**ERK2 (Mitogen-activated protein kinase), Sus scrofa**

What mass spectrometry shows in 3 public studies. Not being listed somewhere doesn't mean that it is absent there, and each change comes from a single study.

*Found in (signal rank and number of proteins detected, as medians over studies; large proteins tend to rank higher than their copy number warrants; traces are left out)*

pituitary gland: no. 770 of 6400 (1 study)
artery: no. 620 of 2100 (1 study)

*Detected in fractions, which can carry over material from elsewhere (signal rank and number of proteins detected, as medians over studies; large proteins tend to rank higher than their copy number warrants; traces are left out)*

artery, decellularized extracellular matrix: no. 510 of 2400 (1 study)
seminal plasma, extracellular vesicles: no. 520 of 1800 (1 study)